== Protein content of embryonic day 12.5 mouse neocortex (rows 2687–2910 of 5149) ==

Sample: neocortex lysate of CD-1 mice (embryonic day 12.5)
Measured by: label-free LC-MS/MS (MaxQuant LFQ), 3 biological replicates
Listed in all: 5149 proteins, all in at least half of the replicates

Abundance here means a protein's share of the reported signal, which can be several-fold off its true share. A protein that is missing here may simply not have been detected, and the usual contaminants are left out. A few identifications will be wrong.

rank	symbol	protein	amount (ppm)
2687	Mrps30	Large ribosomal subunit protein mL65	33
2688	Snap29	Synaptosomal-associated protein 29	33
2689	Cyth2	Cytohesin-2	33
2690	Ankhd1	Ankyrin repeat and KH domain containing 1	33
2691	Spcs2	Signal peptidase complex subunit 2	33
2692	Glul	Glutamine synthetase	33
2693	Magi1	Membrane-associated guanylate kinase, WW and PDZ domain-containing protein 1	33
2694	Kdm3a	Lysine-specific demethylase 3A	33
2695	Phf2	Lysine-specific demethylase PHF2	33
2696	Nras	GTPase NRas	33
2697	Sbno1	Protein strawberry notch homolog 1	33
2698	Ttc1	Tetratricopeptide repeat protein 1	33
2699	Mrpl46	Large ribosomal subunit protein mL46	32
2700	Irf3	Interferon regulatory factor 3	32
2701	Agfg1	Arf-GAP domain and FG repeat-containing protein 1	32
2702	Fat4	Protocadherin Fat 4	32
2703	Tdp1	Tyrosyl-DNA phosphodiesterase 1	32
2704	Sh3kbp1	SH3 domain-containing kinase-binding protein 1	32
2705	Dyrk1a	Dual specificity tyrosine-phosphorylation-regulated kinase 1A	32
2706	Prpf39	Pre-mRNA-processing factor 39	32
2707	Pcgf2	Polycomb group RING finger protein 2	32
2708	Mrpl45	Large ribosomal subunit protein mL45	32
2709	Wdr48	WD repeat-containing protein 48	32
2710	Serpinb6	Serpin B6	32
2711	Rcor1	REST corepressor 1	32
2712	Cog5	Conserved oligomeric Golgi complex subunit 5	32
2713	Vps33b	Vacuolar protein sorting-associated protein 33B	32
2714	Ogdhl	2-oxoglutarate dehydrogenase-like, mitochondrial	32
2715	Ube2e3	Ubiquitin-conjugating enzyme E2 E3	32
2716	Tacc2	Transforming, acidic coiled-coil containing protein 2	32
2717	Cnpy4	Protein canopy homolog 4	32
2718	Smyd5	Protein-lysine N-trimethyltransferase SMYD5	32
2719	Pde4dip	Myomegalin	32
2720	Utp15	U3 small nucleolar RNA-associated protein 15 homolog	32
2721	Wapl	Wings apart-like protein homolog	32
2722	Lama4	Laminin subunit alpha-4	32
2723	Tollip	Toll-interacting protein	32
2724	Mpdz	Multiple PDZ domain protein	32
2725	Epb41l5	Band 4.1-like protein 5	32
2726	Cul9	Cullin-9	32
2727	Cwc27	Spliceosome-associated protein CWC27 homolog	32
2728	Ppp2cb	Serine/threonine-protein phosphatase 2A catalytic subunit beta isoform	32
2729	Gba1	Lysosomal acid glucosylceramidase	32
2730	Sufu	Suppressor of fused homolog	32
2731	Hddc3	Guanosine-3',5'-bis(diphosphate) 3'-pyrophosphohydrolase MESH1	32
2732	Sugp2	SURP and G-patch domain-containing protein 2	32
2733	Itih2	Inter-alpha-trypsin inhibitor heavy chain H2	32
2734	Bpgm	Bisphosphoglycerate mutase	32
2735	Scaf11	SR-related CTD-associated factor 11	32
2736	Nherf1	Na(+)/H(+) exchange regulatory cofactor NHE-RF1	32
2737	Zmat2	Zinc finger matrin-type protein 2	32
2738	Spen	Msx2-interacting protein	32
2739	Nxt1	NTF2-related export protein 1	32
2740	Dbt	Lipoamide acyltransferase component of branched-chain alpha-keto acid dehydrogenase complex, mitochondrial	32
2741	Recql	ATP-dependent DNA helicase Q1	31
2742	Lamp2	Lysosome-associated membrane glycoprotein 2	31
2743	Eml1	Echinoderm microtubule-associated protein-like 1	31
2744	Kif22	Kinesin-like protein KIF22	31
2745	Creld2	Protein disulfide isomerase Creld2	31
2746	Atf7ip	Activating transcription factor 7-interacting protein 1	31
2747	Paxbp1	PAX3- and PAX7-binding protein 1	31
2748	Ppil3	Peptidyl-prolyl cis-trans isomerase-like 3	31
2749	Ldlr	Low-density lipoprotein receptor	31
2750	Phip	PH-interacting protein	31
2751	Brat1	Integrator complex assembly factor BRAT1	31
2752	Acbd6	Acyl-CoA-binding domain-containing protein 6	31
2753	Ints8	Integrator complex subunit 8	31
2754	Arid1b	AT-rich interactive domain-containing protein 1B	31
2755	Nfasc	Neurofascin	31
2756	Exosc3	Exosome complex component RRP40	31
2757	Eomes	Eomesodermin homolog	31
2758	Kbtbd11	Kelch repeat and BTB domain-containing protein 11	31
2759	Hirip3	HIRA-interacting protein 3	31
2760	Ddx51	ATP-dependent RNA helicase DDX51	31
2761	Commd3	COMM domain-containing protein 3	31
2762	Prkaca	cAMP-dependent protein kinase catalytic subunit alpha	31
2763	Spc25	Kinetochore protein Spc25	31
2764	Wac	WW domain-containing adapter protein with coiled-coil	31
2765	Herc1	HECT-type E3 ubiquitin transferase	31
2766	Tpx2	Targeting protein for Xklp2	31
2767	Zc3h4	Zinc finger CCCH domain-containing protein 4	31
2768	Pdlim4	PDZ and LIM domain protein 4	31
2769	Ero1a	ERO1-like protein alpha	31
2770	Nenf	Neudesin	31
2771	Acsl3	Fatty acid CoA ligase Acsl3	31
2772	Dnaaf10	Dynein axonemal assembly factor 10	31
2773	Exosc6	Exosome complex component MTR3	31
2774	Acadm	Medium-chain specific acyl-CoA dehydrogenase, mitochondrial	31
2775	Xpo4	Exportin-4	31
2776	Pdcd2	Programmed cell death protein 2	31
2777	Med13	Mediator of RNA polymerase II transcription subunit 13	31
2778	Atp1a2	Sodium/potassium-transporting ATPase subunit alpha-2	31
2779	Ranbp10	Ran-binding protein 10	30
2780	Commd7	COMM domain-containing protein 7	30
2781	Tomm22	Mitochondrial import receptor subunit TOM22 homolog	30
2782	Fgb	Fibrinogen beta chain	30
2783	Cep55	Centrosomal protein of 55 kDa	30
2784	Patz1	POZ (BTB) and AT hook-containing zinc finger 1	30
2785	Ncald	Neurocalcin-delta	30
2786	Glrx5	Glutaredoxin-related protein 5, mitochondrial	30
2787	Crym	Ketimine reductase mu-crystallin	30
2788	Wnk1	Serine/threonine-protein kinase WNK1	30
2789	Exosc4	Exosome complex component RRP41	30
2790	Rtn3	Reticulon-3	30
2791	Relch	RAB11-binding protein RELCH	30
2792	Pard6b	Partitioning defective 6 homolog beta	30
2793	Homer1	Homer protein homolog 1	30
2794	Fbxl18	F-box and leucine-rich repeat protein 18	30
2795	Edc3	Enhancer of mRNA-decapping protein 3	30
2796	Bod1l	Biorientation of chromosomes in cell division protein 1-like 1	30
2797	Clpp	ATP-dependent Clp protease proteolytic subunit, mitochondrial	30
2798	Abraxas2	BRISC complex subunit Abraxas 2	30
2799	Ptpn9	Tyrosine-protein phosphatase non-receptor type 9	30
2800	Ppt1	Palmitoyl-protein thioesterase 1	30
2801	Dhx16	Pre-mRNA-splicing factor ATP-dependent RNA helicase DHX16	30
2802	Sall1	Sal-like protein 1	30
2803	Acbd3	Golgi resident protein GCP60	30
2804	Trappc11	Trafficking protein particle complex subunit 11	30
2805	Hs1bp3	HCLS1-binding protein 3	30
2806	Cntfr	Ciliary neurotrophic factor receptor subunit alpha	30
2807	Synj1	Synaptojanin-1	30
2808	Sugp1	SURP and G-patch domain-containing protein 1	30
2809	Sap130	Histone deacetylase complex subunit SAP130	30
2810	Exosc8	Exosome complex component RRP43	30
2811	Surf6	Surfeit locus protein 6	30
2812	Fhip2a	FHF complex subunit HOOK interacting protein 2A	30
2813	Uck2	Uridine-cytidine kinase 2	30
2814	Cdk6	Cyclin-dependent kinase 6	30
2815	Lrrc20	Leucine-rich repeat-containing protein 20	30
2816	Grsf1	G-rich sequence factor 1	30
2817	Lmna	Prelamin-A/C	29
2818	Akt2	RAC-beta serine/threonine-protein kinase	29
2819	Mrpl17	Large ribosomal subunit protein bL17m	29
2820	Plod3	Multifunctional procollagen lysine hydroxylase and glycosyltransferase LH3	29
2821	Mtmr9	Myotubularin-related protein 9	29
2822	Chd7	Chromodomain-helicase-DNA-binding protein 7	29
2823	Aamp	Angio-associated migratory cell protein	29
2824	Fstl1	Follistatin-related protein 1	29
2825	Purb	Transcriptional regulator protein Pur-beta	29
2826	Vrk3	Serine/threonine-protein kinase VRK3	29
2827	Adam10	Disintegrin and metalloproteinase domain-containing protein 10	29
2828	Wdr70	WD repeat-containing protein 70	29
2829	Nfu1	NFU1 iron-sulfur cluster scaffold homolog, mitochondrial	29
2830	Dmxl2	DmX-like protein 2	29
2831	Tomm40	Mitochondrial import receptor subunit TOM40 homolog	29
2832	Necap1	Adaptin ear-binding coat-associated protein 1	29
2833	Kif1b	Kinesin-like protein KIF1B	29
2834	Orc3	Origin recognition complex subunit 3	29
2835	Ppp3r1	Calcineurin subunit B type 1	29
2836	Arhgap5	Rho GTPase-activating protein 5	29
2837	Rhot1	Mitochondrial Rho GTPase 1	29
2838	Sec61b	Protein transport protein Sec61 subunit beta	29
2839	Gyg1	Glycogenin-1	29
2840	Spast	Spastin	29
2841	Arl1	ADP-ribosylation factor-like protein 1	29
2842	Igf1r	Insulin-like growth factor 1 receptor	29
2843	Rheb	GTP-binding protein Rheb	29
2844	Arpin	Arpin	29
2845	Dnajb6	DnaJ homolog subfamily B member 6	29
2846	Thada	tRNA (32-2'-O)-methyltransferase regulator THADA	29
2847	Nol4	Nucleolar protein 4	29
2848	Mtch2	Mitochondrial carrier homolog 2	29
2849	Mrps27	Small ribosomal subunit protein mS27	29
2850	Tut7	Terminal uridylyltransferase 7	29
2851	Ada	Adenosine deaminase	29
2852	Scaf1	Splicing factor, arginine/serine-rich 19	29
2853	Cops7b	COP9 signalosome complex subunit 7b	29
2854	Zfand6	AN1-type zinc finger protein 6	29
2855	Gemin4	Gem (Nuclear organelle) associated protein 4	29
2856	Scyl2	SCY1-like protein 2	29
2857	Tacc3	Transforming acidic coiled-coil-containing protein 3	29
2858	Arl6	ADP-ribosylation factor-like protein 6	29
2859	Commd9	COMM domain-containing protein 9	29
2860	Zmiz1	Zinc finger MIZ domain-containing protein 1	29
2861	Lgalsl	Galectin-related protein	28
2862	Naa30	N-alpha-acetyltransferase 30	28
2863	Gltp	Glycolipid transfer protein	28
2864	Trafd1	TRAF-type zinc finger domain-containing protein 1	28
2865	Taf9/Taf9b	Transcription initiation factor TFIID subunit 9	28
2866	Ppp1r9a	Neurabin-1	28
2867	Map4k5	Mitogen-activated protein kinase kinase kinase kinase 5	28
2868	Lyar	Cell growth-regulating nucleolar protein	28
2869	Gcc2	GRIP and coiled-coil domain-containing protein 2	28
2870	Coa7	Cytochrome c oxidase assembly factor 7	28
2871	Fkbp15	FK506-binding protein 15	28
2872	Pi4ka	Phosphatidylinositol 4-kinase alpha	28
2873	Bcap31	B-cell receptor-associated protein 31	28
2874	Esf1	ESF1 homolog	28
2875	Vps51	Vacuolar protein sorting-associated protein 51 homolog	28
2876	Dchs1	Protocadherin-16	28
2877	Pop5	Ribonuclease P/MRP protein subunit POP5	28
2878	Rpp25l	Ribonuclease P protein subunit p25-like protein	28
2879	Cbx2	Chromobox protein homolog 2	28
2880	Smap	Small acidic protein	28
2881	Mrpl23	Large ribosomal subunit protein uL23m	28
2882	Zbtb8os	Protein archease	28
2883	Rela	Transcription factor p65	28
2884	Bpnt2	Golgi-resident adenosine 3',5'-bisphosphate 3'-phosphatase	28
2885	Rad23a	UV excision repair protein RAD23 homolog A	28
2886	Ppip5k2	Inositol hexakisphosphate and diphosphoinositol-pentakisphosphate kinase 2	28
2887	Nop53	Ribosome biogenesis protein NOP53	28
2888	Ubr2	E3 ubiquitin-protein ligase UBR2	28
2889	Rngtt	mRNA-capping enzyme	28
2890	Pdia5	Protein disulfide-isomerase A5	28
2891	Fbln1	Fibulin-1	28
2892	Dzip3	E3 ubiquitin-protein ligase DZIP3	28
2893	Sqle	Squalene monooxygenase	28
2894	Rbbp9	Serine hydrolase RBBP9	28
2895	Washc5	WASH complex subunit 5	28
2896	Gtf2a1	Transcription initiation factor IIA subunit 1	28
2897	Cadm1	Cell adhesion molecule 1	28
2898	Srpra	Signal recognition particle receptor subunit alpha	27
2899	Cdk17	Cyclin-dependent kinase 17	27
2900	Tpbg	Trophoblast glycoprotein	27
2901	Tom1	Target of Myb1 membrane trafficking protein	27
2902	Xpo6	Exportin-6	27
2903	Mccc1	Methylcrotonoyl-CoA carboxylase subunit alpha, mitochondrial	27
2904	Trir	Telomerase RNA component interacting RNase	27
2905	Alkbh5	RNA demethylase ALKBH5	27
2906	Zzef1	Zinc finger ZZ-type and EF-hand domain-containing protein 1	27
2907	Rbm19	Probable RNA-binding protein 19	27
2908	Lage3	EKC/KEOPS complex subunit Lage3	27
2909	Chn1	N-chimaerin	27
2910	Nubp2	Cytosolic Fe-S cluster assembly factor NUBP2	27